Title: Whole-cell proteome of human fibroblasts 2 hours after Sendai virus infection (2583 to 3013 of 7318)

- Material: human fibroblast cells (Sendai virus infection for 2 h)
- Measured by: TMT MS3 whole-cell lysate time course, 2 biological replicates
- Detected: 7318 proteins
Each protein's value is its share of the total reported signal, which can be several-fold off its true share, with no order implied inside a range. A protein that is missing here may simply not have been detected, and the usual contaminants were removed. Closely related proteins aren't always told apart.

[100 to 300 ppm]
ADAM10 (Disintegrin and metalloproteinase domain-containing protein 10) [O14672]; AK3 (GTP:AMP phosphotransferase AK3, mitochondrial) [Q9UIJ7]; ALDH16A1 (Aldehyde dehydrogenase family 16 member A1) [Q8IZ83]; ARFGAP2 (ADP-ribosylation factor GTPase-activating protein 2) [Q8N6H7]; ARID5B (AT-rich interactive domain-containing protein 5B) [Q14865]; BAG6 (Large proline-rich protein BAG6) [P46379]; BGN (Biglycan) [P21810]; BRAP (BRCA1-associated protein) [Q7Z569]; BUB1B (Mitotic checkpoint serine/threonine-protein kinase BUB1 beta) [O60566]; CCPG1 (Cell cycle progression protein 1) [Q9ULG6]; CDKAL1 (Threonylcarbamoyladenosine tRNA methylthiotransferase) [Q5VV42]; CEP55 (Centrosomal protein of 55 kDa) [Q53EZ4]; CHLSN (Protein cholesin) [Q9BRJ6]; CLTA (Clathrin light chain A) [P09496]; CORO7 (Coronin-7) [P57737]; CROCC (Rootletin) [Q5TZA2]; CTDSPL2 (CTD small phosphatase-like protein 2) [Q05D32]; DCAF13 (DDB1- and CUL4-associated factor 13) [Q9NV06]; DEK (Protein DEK) [P35659]; DENND4A (C-myc promoter-binding protein) [Q7Z401].
DNPEP (Aspartyl aminopeptidase) [Q9ULA0]; DNTTIP1 (Deoxynucleotidyltransferase terminal-interacting protein 1) [Q9H147]; DVL2 (Segment polarity protein dishevelled homolog DVL-2) [O14641]; EHMT2 (Histone-lysine N-methyltransferase EHMT2) [Q96KQ7]; ELP2 (Elongator complex protein 2) [Q6IA86]; ERGIC3 (Endoplasmic reticulum-Golgi intermediate compartment protein 3) [Q9Y282]; EWSR1 (RNA-binding protein EWS) [Q01844]; EXOSC7 (Exosome complex component RRP42) [Q15024]; FABP3 (Fatty acid-binding protein, heart) [P05413]; FAM91A1 (Protein FAM91A1) [Q658Y4]; FAS (Tumor necrosis factor receptor superfamily member 6) [P25445]; FHIP2A (FHF complex subunit HOOK interacting protein 2A) [Q5W0V3]; FNTA (Protein farnesyltransferase/geranylgeranyltransferase type-1 subunit alpha) [P49354]; FYTTD1 (UAP56-interacting factor) [Q96QD9]; GCC1 (GRIP and coiled-coil domain-containing protein 1) [Q96CN9]; GGCT (Gamma-glutamylcyclotransferase) [O75223]; GNB4 (Guanine nucleotide-binding protein subunit beta-4) [Q9HAV0]; GNL2 (Nucleolar GTP-binding protein 2) [Q13823]; GPATCH4 (G patch domain-containing protein 4) [Q5T3I0]; HAGH (Hydroxyacylglutathione hydrolase, mitochondrial) [Q16775].
HEATR3 (HEAT repeat-containing protein 3) [Q7Z4Q2]; HEATR5A (HEAT repeat-containing protein 5A) [Q86XA9]; HSD17B11 (Estradiol 17-beta-dehydrogenase 11) [Q8NBQ5]; INTS4 (Integrator complex subunit 4) [Q96HW7]; KLC4 (Kinesin light chain 4) [Q9NSK0]; KPNA6 (Importin subunit alpha-7) [O60684]; MAN2A1 (Alpha-mannosidase 2) [Q16706]; MAP3K20 (Mitogen-activated protein kinase kinase kinase 20) [Q9NYL2]; MARK3 (MAP/microtubule affinity-regulating kinase 3) [P27448]; METTL3 (N(6)-adenosine-methyltransferase catalytic subunit METTL3) [Q86U44]; MICALL2 (MICAL-like protein 2) [Q8IY33]; MMP2 (72 kDa type IV collagenase) [P08253]; MRPL46 (Large ribosomal subunit protein mL46) [Q9H2W6]; MRPS15 (Small ribosomal subunit protein uS15m) [P82914]; MRPS31 (Small ribosomal subunit protein mS31) [Q92665]; MSH3 (DNA mismatch repair protein Msh3) [P20585]; NAA25 (N-alpha-acetyltransferase 25, NatB auxiliary subunit) [Q14CX7]; NACC1 (Nucleus accumbens-associated protein 1) [Q96RE7]; NAXE (NAD(P)H-hydrate epimerase) [Q8NCW5]; NCALD (Neurocalcin-delta) [P61601].
NDUFV1 (NADH dehydrogenase [ubiquinone] flavoprotein 1, mitochondrial) [P49821]; NELFB (Negative elongation factor B) [Q8WX92]; NELFE (Negative elongation factor E) [P18615]; NIF3L1 (NIF3-like protein 1) [Q9GZT8]; NOP16 (Nucleolar protein 16) [Q9Y3C1]; NRP1 (Neuropilin-1) [O14786]; OBSL1 (Obscurin-like protein 1) [O75147]; OSTF1 (Osteoclast-stimulating factor 1) [Q92882]; PCGF2 (Polycomb group RING finger protein 2) [P35227]; PDCD10 (Programmed cell death protein 10) [Q9BUL8]; PHF5A (PHD finger-like domain-containing protein 5A) [Q7RTV0]; PIK3CA (Phosphatidylinositol 4,5-bisphosphate 3-kinase catalytic subunit alpha isoform) [P42336]; PLCB1 (1-phosphatidylinositol 4,5-bisphosphate phosphodiesterase beta-1) [Q9NQ66]; PLEKHO2 (Pleckstrin homology domain-containing family O member 2) [Q8TD55]; PLRG1 (Pleiotropic regulator 1) [O43660]; POFUT1 (GDP-fucose protein O-fucosyltransferase 1) [Q9H488]; PQBP1 (Polyglutamine-binding protein 1) [O60828]; PRDX3 (Thioredoxin-dependent peroxide reductase, mitochondrial) [P30048]; PYM1 (Partner of Y14 and mago) [Q9BRP8]; RANBP3 (Ran-binding protein 3) [Q9H6Z4].
RASA4 (Ras GTPase-activating protein 4) [O43374]; RETSAT (All-trans-retinol 13,14-reductase) [Q6NUM9]; REXO4 (RNA exonuclease 4) [Q9GZR2]; RNGTT (mRNA-capping enzyme) [O60942]; RPS23 (Small ribosomal subunit protein uS12) [P62266]; RTCA (RNA 3'-terminal phosphate cyclase) [O00442]; SF3B5 (Splicing factor 3B subunit 5) [Q9BWJ5]; SLC25A13 (Electrogenic aspartate/glutamate antiporter SLC25A13, mitochondrial) [Q9UJS0]; SLC7A1 (High affinity cationic amino acid transporter 1) [P30825]; SMARCD2 (SWI/SNF-related matrix-associated actin-dependent regulator of chromatin subfamily D member 2) [Q92925]; SNRNP40 (U5 small nuclear ribonucleoprotein 40 kDa protein) [Q96DI7]; SNRPD3 (Small nuclear ribonucleoprotein Sm D3) [P62318]; STAM2 (Signal transducing adapter molecule 2) [O75886]; STIM1 (Stromal interaction molecule 1) [Q13586]; STXBP5 (Syntaxin-binding protein 5) [Q5T5C0]; SURF4 (Surfeit locus protein 4) [O15260]; TBL1XR1 (F-box-like/WD repeat-containing protein TBL1XR1) [Q9BZK7]; TCF25 (Ribosome quality control complex subunit TCF25) [Q9BQ70]; TEP1 (Telomerase protein component 1) [Q99973]; TK1 (Thymidine kinase, cytosolic) [P04183].
TOR1AIP2 (Torsin-1A-interacting protein 2) [Q8NFQ8]; TSC1 (Hamartin) [Q92574]; TTC17 (Tetratricopeptide repeat protein 17) [Q96AE7]; TTC27 (Tetratricopeptide repeat protein 27) [Q6P3X3]; TXNDC17 (Thioredoxin domain-containing protein 17) [Q9BRA2]; UBE2Q1 (Ubiquitin-conjugating enzyme E2 Q1) [Q7Z7E8]; USP48 (Ubiquitin carboxyl-terminal hydrolase 48) [Q86UV5]; VTA1 (Vacuolar protein sorting-associated protein VTA1 homolog) [Q9NP79]; WDR7 (WD repeat-containing protein 7) [Q9Y4E6]; YIPF5 (Protein YIPF5) [Q969M3]; YME1L1 (ATP-dependent zinc metalloprotease YME1L1) [Q96TA2].

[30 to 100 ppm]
AARSD1 (Alanyl-tRNA editing protein Aarsd1) [Q9BTE6]; ABCB7 (Iron-sulfur clusters transporter ABCB7, mitochondrial) [O75027]; ACAA1 (3-ketoacyl-CoA thiolase, peroxisomal) [P09110]; AEBP1 (Adipocyte enhancer-binding protein 1) [Q8IUX7]; AFF4 (AF4/FMR2 family member 4) [Q9UHB7]; AGPAT3 (1-acyl-sn-glycerol-3-phosphate acyltransferase gamma) [Q9NRZ7]; AK1 (Adenylate kinase isoenzyme 1) [P00568]; ALAD (Delta-aminolevulinic acid dehydratase) [P13716]; ALDH1B1 (Aldehyde dehydrogenase X, mitochondrial) [P30837]; ALDOC (Fructose-bisphosphate aldolase C) [P09972]; ANKRD28 (Serine/threonine-protein phosphatase 6 regulatory ankyrin repeat subunit A) [O15084]; ANP32E (Acidic leucine-rich nuclear phosphoprotein 32 family member E) [Q9BTT0]; AP3M1 (AP-3 complex subunit mu-1) [Q9Y2T2]; APC (Adenomatous polyposis coli protein) [P25054]; APIP (Methylthioribulose-1-phosphate dehydratase) [Q96GX9]; APOOL (MICOS complex subunit MIC27) [Q6UXV4]; ARB2A (Cotranscriptional regulator ARB2A) [Q8WUF8]; ARGLU1 (Arginine and glutamate-rich protein 1) [Q9NWB6]; ARHGAP31 (Rho GTPase-activating protein 31) [Q2M1Z3]; ARID2 (AT-rich interactive domain-containing protein 2) [Q68CP9]; ARL6IP5 (PRA1 family protein 3) [O75915].
ARRB1 (Beta-arrestin-1) [P49407]; ASCC2 (Activating signal cointegrator 1 complex subunit 2) [Q9H1I8]; ATG2B (Autophagy-related protein 2 homolog B) [Q96BY7]; ATG7 (Ubiquitin-like modifier-activating enzyme ATG7) [O95352]; ATP6V0A1 (V-type proton ATPase 116 kDa subunit a 1) [Q93050]; BCAR3 (Breast cancer anti-estrogen resistance protein 3) [O75815]; BCAT1 (Branched-chain-amino-acid aminotransferase, cytosolic) [P54687]; BCL10 (B-cell lymphoma/leukemia 10) [O95999]; BDH2 (Dehydrogenase/reductase SDR family member 6) [Q9BUT1]; BIN3 (Bridging integrator 3) [Q9NQY0]; BLTP3B (Bridge-like lipid transfer protein family member 3B) [A0JNW5]; BLVRB (Flavin reductase (NADPH)) [P30043]; BRD2 (Bromodomain-containing protein 2) [P25440]; BRD7 (Bromodomain-containing protein 7) [Q9NPI1]; BROX (BRO1 domain-containing protein BROX) [Q5VW32]; CCDC43 (Coiled-coil domain-containing protein 43) [Q96MW1]; CCS (Copper chaperone for superoxide dismutase) [O14618]; CDK5RAP2 (CDK5 regulatory subunit-associated protein 2) [Q96SN8]; CDR2L (Cerebellar degeneration-related protein 2-like) [Q86X02]; CEBPZ (CCAAT/enhancer-binding protein zeta) [Q03701]; CETN2 (Centrin-2) [P41208].
CHD8 (Chromodomain-helicase-DNA-binding protein 8) [Q9HCK8]; CHMP4A (Charged multivesicular body protein 4a) [Q9BY43]; CHMP5 (Charged multivesicular body protein 5) [Q9NZZ3]; CHMP7 (Charged multivesicular body protein 7) [Q8WUX9]; CIAPIN1 (Anamorsin) [Q6FI81]; CIC (Protein capicua homolog) [Q96RK0]; CIZ1 (Cip1-interacting zinc finger protein) [Q9ULV3]; CKAP2 (Cytoskeleton-associated protein 2) [Q8WWK9]; CMBL (Carboxymethylenebutenolidase homolog) [Q96DG6]; CNOT10 (CCR4-NOT transcription complex subunit 10) [Q9H9A5]; COL5A3 (Collagen alpha-3(V) chain) [P25940]; COMT (Catechol O-methyltransferase) [P21964]; COPS7A (COP9 signalosome complex subunit 7a) [Q9UBW8]; COPZ2 (Coatomer subunit zeta-2) [Q9P299]; CSNK1A1 (Casein kinase I isoform alpha) [P48729]; CTIF (CBP80/20-dependent translation initiation factor) [O43310]; CTSA (Lysosomal protective protein) [P10619]; CWC27 (Spliceosome-associated protein CWC27 homolog) [Q6UX04]; CYCS (Cytochrome c) [P99999]; CYLD (Ubiquitin carboxyl-terminal hydrolase CYLD) [Q9NQC7]; CYTH3 (Cytohesin-3) [O43739].
DHX37 (Probable ATP-dependent RNA helicase DHX37) [Q8IY37]; DLGAP4 (Disks large-associated protein 4) [Q9Y2H0]; DNAJB6 (DnaJ homolog subfamily B member 6) [O75190]; DNAJC2 (DnaJ homolog subfamily C member 2) [Q99543]; DPYD (Dihydropyrimidine dehydrogenase [NADP(+)]) [Q12882]; EDEM3 (ER degradation-enhancing alpha-mannosidase-like protein 3) [Q9BZQ6]; EIF2B2 (Translation initiation factor eIF2B subunit beta) [P49770]; EIF2B4 (Translation initiation factor eIF2B subunit delta) [Q9UI10]; EIF2B5 (Translation initiation factor eIF2B subunit epsilon) [Q13144]; EML3 (Echinoderm microtubule-associated protein-like 3) [Q32P44]; EP300 (Histone acetyltransferase p300) [Q09472]; ETFDH (Electron transfer flavoprotein-ubiquinone oxidoreductase, mitochondrial) [Q16134]; FANCI (Fanconi anemia group I protein) [Q9NVI1]; FCHSD2 (F-BAR and double SH3 domains protein 2) [O94868]; FDFT1 (Squalene synthase) [P37268]; FHL3 (Four and a half LIM domains protein 3) [Q13643]; FMR1 (Fragile X messenger ribonucleoprotein 1) [Q06787]; FN3KRP (Ketosamine-3-kinase) [Q9HA64]; FOXK1 (Forkhead box protein K1) [P85037]; GAB1 (GRB2-associated-binding protein 1) [Q13480]; GALK1 (Galactokinase) [P51570].
GALNT10 (Polypeptide N-acetylgalactosaminyltransferase 10) [Q86SR1]; GATAD2A (Transcriptional repressor p66-alpha) [Q86YP4]; GFUS (GDP-L-fucose synthase) [Q13630]; GLUL (Glutamine synthetase) [P15104]; GNA11 (Guanine nucleotide-binding protein subunit alpha-11) [P29992]; GNA13 (Guanine nucleotide-binding protein subunit alpha-13) [Q14344]; GNAO1 (Guanine nucleotide-binding protein G(o) subunit alpha) [P09471]; GNAQ (Guanine nucleotide-binding protein G(q) subunit alpha) [P50148]; GOLM2 (Protein GOLM2) [Q6P4E1]; GOSR2 (Golgi SNAP receptor complex member 2) [O14653]; GPATCH1 (G patch domain-containing protein 1) [Q9BRR8]; GPNMB (Transmembrane glycoprotein NMB) [Q14956]; GPSM1 (G-protein-signaling modulator 1) [Q86YR5]; GRHPR (Glyoxylate reductase/hydroxypyruvate reductase) [Q9UBQ7]; GSTK1 (Glutathione S-transferase kappa 1) [Q9Y2Q3]; GYG1 (Glycogenin-1) [P46976]; H1-10 (Histone H1.10) [Q92522]; HELZ2 (3'-5' exoribonuclease HELZ2) [Q9BYK8]; HERC2 (E3 ubiquitin-protein ligase HERC2) [O95714]; HIBADH (3-hydroxyisobutyrate dehydrogenase, mitochondrial) [P31937]; HIBCH (3-hydroxyisobutyryl-CoA hydrolase, mitochondrial) [Q6NVY1].
HMGA1 (High mobility group protein HMG-I/HMG-Y) [P17096]; HMGA2 (High mobility group protein HMGI-C) [P52926]; HMOX2 (Heme oxygenase 2) [P30519]; HTT (Huntingtin) [P42858]; IFIT5 (Interferon-induced protein with tetratricopeptide repeats 5) [Q13325]; ILVBL (2-hydroxyacyl-CoA lyase 2) [A1L0T0]; INPP4B (Inositol polyphosphate 4-phosphatase type II) [O15327]; IPO11 (Importin-11) [Q9UI26]; IPO8 (Importin-8) [O15397]; IRAG1 (Inositol 1,4,5-triphosphate receptor associated 1) [Q9Y6F6]; IRAK4 (Interleukin-1 receptor-associated kinase 4) [Q9NWZ3]; IST1 (IST1 homolog) [P53990]; KCMF1 (E3 ubiquitin-protein ligase KCMF1) [Q9P0J7]; KIF20A (Kinesin-like protein KIF20A) [O95235]; KIF20B (Kinesin-like protein KIF20B) [Q96Q89]; KIF7 (Kinesin-like protein KIF7) [Q2M1P5]; LANCL2 (LanC-like protein 2) [Q9NS86]; LBR (Delta(14)-sterol reductase LBR) [Q14739]; LEO1 (RNA polymerase-associated protein LEO1) [Q8WVC0]; LRBA (Lipopolysaccharide-responsive and beige-like anchor protein) [P50851]; LRCH1 (Leucine-rich repeat and calponin homology domain-containing protein 1) [Q9Y2L9].
LRWD1 (Leucine-rich repeat and WD repeat-containing protein 1) [Q9UFC0]; LSM2 (U6 snRNA-associated Sm-like protein LSm2) [Q9Y333]; LUC7L3 (Luc7-like protein 3) [O95232]; LYN (Tyrosine-protein kinase Lyn) [P07948]; MACO1 (Macoilin) [Q8N5G2]; MADD (MAP kinase-activating death domain protein) [Q8WXG6]; MAGED1 (Melanoma-associated antigen D1) [Q9Y5V3]; MALT1 (Mucosa-associated lymphoid tissue lymphoma translocation protein 1) [Q9UDY8]; MAPK7 (Mitogen-activated protein kinase 7) [Q13164]; MBD2 (Methyl-CpG-binding domain protein 2) [Q9UBB5]; MFAP1 (Microfibrillar-associated protein 1) [P55081]; MFN2 (Mitofusin-2) [O95140]; MGAT1 (Alpha-1,3-mannosyl-glycoprotein 2-beta-N-acetylglucosaminyltransferase) [P26572]; MINPP1 (Multiple inositol polyphosphate phosphatase 1) [Q9UNW1]; MIX23 (Protein MIX23) [Q4VC31]; MLH1 (DNA mismatch repair protein Mlh1) [P40692]; MPHOSPH10 (U3 small nucleolar ribonucleoprotein protein MPP10) [O00566]; MRPL12 (Large ribosomal subunit protein bL12m) [P52815]; MSI2 (RNA-binding protein Musashi homolog 2) [Q96DH6]; MTA3 (Metastasis-associated protein MTA3) [Q9BTC8]; MTHFS (5-formyltetrahydrofolate cyclo-ligase) [P49914].
MXRA8 (Matrix remodeling-associated protein 8) [Q9BRK3]; MYEF2 (Myelin expression factor 2) [Q9P2K5]; MYG1 (MYG1 exonuclease) [Q9HB07]; NCAPG2 (Condensin-2 complex subunit G2) [Q86XI2]; NCBP2 (Nuclear cap-binding protein subunit 2) [P52298]; NCK1 (SH2/SH3 adapter protein NCK1) [P16333]; NCOA5 (Nuclear receptor coactivator 5) [Q9HCD5]; NDRG1 (Protein NDRG1) [Q92597]; NDUFA9 (NADH dehydrogenase [ubiquinone] 1 alpha subcomplex subunit 9, mitochondrial) [Q16795]; NDUFS3 (NADH dehydrogenase [ubiquinone] iron-sulfur protein 3, mitochondrial) [O75489]; NKRF (NF-kappa-B-repressing factor) [O15226]; NOL8 (Nucleolar protein 8) [Q76FK4]; NPC2 (NPC intracellular cholesterol transporter 2) [P61916]; NUDCD1 (NudC domain-containing protein 1) [Q96RS6]; NUDT9 (ADP-ribose pyrophosphatase, mitochondrial) [Q9BW91]; NUP35 (Nucleoporin NUP35) [Q8NFH5]; NUP58 (Nucleoporin p58/p45) [Q9BVL2]; OGFOD1 (Prolyl 3-hydroxylase OGFOD1) [Q8N543]; OTUD4 (OTU domain-containing protein 4) [Q01804]; OTULIN (Ubiquitin thioesterase otulin) [Q96BN8]; P/V/C (Phosphoprotein) [P14252] from Sendai virus.
PAK3 (Serine/threonine-protein kinase PAK 3) [O75914]; PALS2 (Protein PALS2) [Q9NZW5]; PAXX (Protein PAXX) [Q9BUH6]; PCYT2 (Ethanolamine-phosphate cytidylyltransferase) [Q99447]; PDE1C (Dual specificity calcium/calmodulin-dependent 3',5'-cyclic nucleotide phosphodiesterase 1C) [Q14123]; PDE4DIP (Myomegalin) [Q5VU43]; PDLIM2 (PDZ and LIM domain protein 2) [Q96JY6]; PFDN5 (Prefoldin subunit 5) [Q99471]; PIK3R4 (Phosphoinositide 3-kinase regulatory subunit 4) [Q99570]; PMPCA (Mitochondrial-processing peptidase subunit alpha) [Q10713]; POGZ (Pogo transposable element with ZNF domain) [Q7Z3K3]; POLR1G (DNA-directed RNA polymerase I subunit RPA34) [O15446]; PPCS (Phosphopantothenate--cysteine ligase) [Q9HAB8]; PPIC (Peptidyl-prolyl cis-trans isomerase C) [P45877]; PPIL2 (RING-type E3 ubiquitin-protein ligase PPIL2) [Q13356]; PPM1B (Protein phosphatase 1B) [O75688]; PPP1CB (Serine/threonine-protein phosphatase PP1-beta catalytic subunit) [P62140]; PPP2R5A (Serine/threonine-protein phosphatase 2A 56 kDa regulatory subunit alpha isoform) [Q15172]; PPP3CB (Serine/threonine-protein phosphatase 2B catalytic subunit beta isoform) [P16298]; PPP4R3B (Serine/threonine-protein phosphatase 4 regulatory subunit 3B) [Q5MIZ7]; PPP6R2 (Serine/threonine-protein phosphatase 6 regulatory subunit 2) [O75170].
PRC1 (Protein regulator of cytokinesis 1) [O43663]; PRCC (Proline-rich protein PRCC) [Q92733]; PSMB2 (Proteasome subunit beta type-2) [P49721]; PSMD10 (26S proteasome non-ATPase regulatory subunit 10) [O75832]; PSMD7 (26S proteasome non-ATPase regulatory subunit 7) [P51665]; PTPA (Serine/threonine-protein phosphatase 2A activator) [Q15257]; PTPN9 (Tyrosine-protein phosphatase non-receptor type 9) [P43378]; PTPRK (Receptor-type tyrosine-protein phosphatase kappa) [Q15262]; QDPR (Dihydropteridine reductase) [P09417]; QKI (KH domain-containing RNA-binding protein QKI) [Q96PU8]; RAB23 (Ras-related protein Rab-23) [Q9ULC3]; RAB35 (Ras-related protein Rab-35) [Q15286]; RABGAP1L (Rab GTPase-activating protein 1-like) [Q5R372]; RABGEF1 (Rab5 GDP/GTP exchange factor) [Q9UJ41]; RALGPS2 (Ras-specific guanine nucleotide-releasing factor RalGPS2) [Q86X27]; RAP1A (Ras-related protein Rap-1A) [P62834]; RASA2 (Ras GTPase-activating protein 2) [Q15283]; RBM42 (RNA-binding protein 42) [Q9BTD8]; RER1 (Protein RER1) [O15258]; RNF214 (RING finger protein 214) [Q8ND24]; ROBO1 (Roundabout homolog 1) [Q9Y6N7].
RPS27 (Small ribosomal subunit protein eS27) [P42677]; RPTOR (Regulatory-associated protein of mTOR) [Q8N122]; RPUSD2 (Pseudouridylate synthase RPUSD2) [Q8IZ73]; RRAS2 (Ras-related protein R-Ras2) [P62070]; RRP1 (Ribosomal RNA processing protein 1 homolog A) [P56182]; RRP15 (RRP15-like protein) [Q9Y3B9]; RRP9 (U3 small nucleolar RNA-interacting protein 2) [O43818]; RUFY3 (Protein RUFY3) [Q7L099]; SAMD9L (Sterile alpha motif domain-containing protein 9-like) [Q8IVG5]; SAP18 (Histone deacetylase complex subunit SAP18) [O00422]; SCAF1 (Splicing factor, arginine/serine-rich 19) [Q9H7N4]; SCAMP4 (Secretory carrier-associated membrane protein 4) [Q969E2]; SCPEP1 (Retinoid-inducible serine carboxypeptidase) [Q9HB40]; SCUBE3 (Signal peptide, CUB and EGF-like domain-containing protein 3) [Q8IX30]; SEMA5A (Semaphorin-5A) [Q13591]; SETD2 (Histone-lysine N-methyltransferase SETD2) [Q9BYW2]; SETX (Probable helicase senataxin) [Q7Z333]; SF3B6 (Splicing factor 3B subunit 6) [Q9Y3B4]; SGSH (N-sulphoglucosamine sulphohydrolase) [P51688]; SH2D4A (SH2 domain-containing protein 4A) [Q9H788]; SH3BP1 (SH3 domain-binding protein 1) [Q9Y3L3].
SH3GLB2 (Endophilin-B2) [Q9NR46]; SLAIN2 (SLAIN motif-containing protein 2) [Q9P270]; SLC25A1 (Tricarboxylate transport protein, mitochondrial) [P53007]; SLC25A31 (ADP/ATP translocase 4) [Q9H0C2]; SLC2A1 (Solute carrier family 2, facilitated glucose transporter member 1) [P11166]; SLC4A1AP (Kanadaptin) [Q9BWU0]; SLFN11 (Schlafen family member 11) [Q7Z7L1]; SMAD4 (Mothers against decapentaplegic homolog 4) [Q13485]; SMARCAL1 (SWI/SNF-related matrix-associated actin-dependent regulator of chromatin subfamily A-like protein 1) [Q9NZC9]; SMG8 (Nonsense-mediated mRNA decay factor SMG8) [Q8ND04]; SNAPIN (SNARE-associated protein Snapin) [O95295]; SNRNP27 (U4/U6.U5 small nuclear ribonucleoprotein 27 kDa protein) [Q8WVK2]; SNRPB2 (U2 small nuclear ribonucleoprotein B'') [P08579]; SNX8 (Sorting nexin-8) [Q9Y5X2]; SORD (Sorbitol dehydrogenase) [Q00796]; SPAST (Spastin) [Q9UBP0]; SPDL1 (Protein Spindly) [Q96EA4]; SPTLC2 (Serine palmitoyltransferase 2) [O15270]; SRA1 (Steroid receptor RNA activator 1) [Q9HD15]; SRFBP1 (Serum response factor-binding protein 1) [Q8NEF9]; SSH1 (Protein phosphatase Slingshot homolog 1) [Q8WYL5].
STAT5A (Signal transducer and activator of transcription 5A) [P42229]; STAU2 (Double-stranded RNA-binding protein Staufen homolog 2) [Q9NUL3]; STK38 (Serine/threonine-protein kinase 38) [Q15208]; STOML2 (Stomatin-like protein 2, mitochondrial) [Q9UJZ1]; STX4 (Syntaxin-4) [Q12846]; STX5 (Syntaxin-5) [Q13190]; SUMF2 (Inactive C-alpha-formylglycine-generating enzyme 2) [Q8NBJ7]; SYNPO (Synaptopodin) [Q8N3V7]; TAOK2 (Serine/threonine-protein kinase TAO2) [Q9UL54]; TAP2 (Antigen peptide transporter 2) [Q03519]; TATDN1 (Deoxyribonuclease TATDN1) [Q6P1N9]; TBC1D10B (TBC1 domain family member 10B) [Q4KMP7]; TBX3 (T-box transcription factor TBX3) [O15119]; TCIRG1 (V-type proton ATPase 116 kDa subunit a 3) [Q13488]; TERF2IP (Telomeric repeat-binding factor 2-interacting protein 1) [Q9NYB0]; TEX2 (Testis-expressed protein 2) [Q8IWB9]; THUMPD3 (tRNA (guanine(6)-N(2))-methyltransferase THUMP3) [Q9BV44]; TIGAR (Fructose-2,6-bisphosphatase TIGAR) [Q9NQ88]; TIMP3 (Metalloproteinase inhibitor 3) [P35625]; TIPRL (TIP41-like protein) [O75663]; TM9SF2 (Transmembrane 9 superfamily member 2) [Q99805].
TMSB10 (Thymosin beta-10) [P63313]; TMX1 (Thioredoxin-related transmembrane protein 1) [Q9H3N1]; TNPO2 (Transportin-2) [O14787]; TNRC6A (Trinucleotide repeat-containing gene 6A protein) [Q8NDV7]; TOM1L2 (TOM1-like protein 2) [Q6ZVM7]; TOMM22 (Mitochondrial import receptor subunit TOM22 homolog) [Q9NS69]; TOR1A (Torsin-1A) [O14656]; TOR1B (Torsin-1B) [O14657]; TRAPPC11 (Trafficking protein particle complex subunit 11) [Q7Z392]; TRIM21 (E3 ubiquitin-protein ligase TRIM21) [P19474]; TRIM5 (Tripartite motif-containing protein 5) [Q9C035]; TRMT1L (tRNA (guanine(27)-N(2))-dimethyltransferase) [Q7Z2T5]; TRMT6 (tRNA (adenine(58)-N(1))-methyltransferase non-catalytic subunit TRM6) [Q9UJA5]; TSC2 (Tuberin) [P49815]; TTC39C (Tetratricopeptide repeat protein 39C) [Q8N584]; TTK (Dual specificity protein kinase TTK) [P33981]; TXNDC12 (Thioredoxin domain-containing protein 12) [O95881]; UCHL3 (Ubiquitin carboxyl-terminal hydrolase isozyme L3) [P15374]; UPP1 (Uridine phosphorylase 1) [Q16831]; UQCRFS1P1 (Putative cytochrome b-c1 complex subunit Rieske-like protein 1) [P0C7P4]; USP11 (Ubiquitin carboxyl-terminal hydrolase 11) [P51784].
USP13 (Ubiquitin carboxyl-terminal hydrolase 13) [Q92995]; USP16 (Ubiquitin carboxyl-terminal hydrolase 16) [Q9Y5T5]; UTP18 (U3 small nucleolar RNA-associated protein 18 homolog) [Q9Y5J1]; UTP6 (U3 small nucleolar RNA-associated protein 6 homolog) [Q9NYH9]; VAV2 (Guanine nucleotide exchange factor VAV2) [P52735]; VPS11 (Vacuolar protein sorting-associated protein 11 homolog) [Q9H270]; VPS29 (Vacuolar protein sorting-associated protein 29) [Q9UBQ0]; VPS33B (Vacuolar protein sorting-associated protein 33B) [Q9H267]; VPS50 (Syndetin) [Q96JG6]; VPS51 (Vacuolar protein sorting-associated protein 51 homolog) [Q9UID3]; VPS8 (Vacuolar protein sorting-associated protein 8 homolog) [Q8N3P4]; VRK1 (Serine/threonine-protein kinase VRK1) [Q99986]; WAC (WW domain-containing adapter protein with coiled-coil) [Q9BTA9]; WDR36 (WD repeat-containing protein 36) [Q8NI36]; WDR46 (WD repeat-containing protein 46) [O15213]; XYLT1 (Xylosyltransferase 1) [Q86Y38]; YES1 (Tyrosine-protein kinase Yes) [P07947]; YIPF3 (Protein YIPF3) [Q9GZM5]; ZBTB21 (Zinc finger and BTB domain-containing protein 21) [Q9ULJ3]; ZC3HC1 (Zinc finger C3HC-type protein 1) [Q86WB0]; ZEB1 (Zinc finger E-box-binding homeobox 1) [P37275].
ZMYM4 (Zinc finger MYM-type protein 4) [Q5VZL5]; ZMYND11 (Zinc finger MYND domain-containing protein 11) [Q15326]; ZNF326 (DBIRD complex subunit ZNF326) [Q5BKZ1]; ZNF330 (Zinc finger protein 330) [Q9Y3S2]; ZNF598 (E3 ubiquitin-protein ligase ZNF598) [Q86UK7].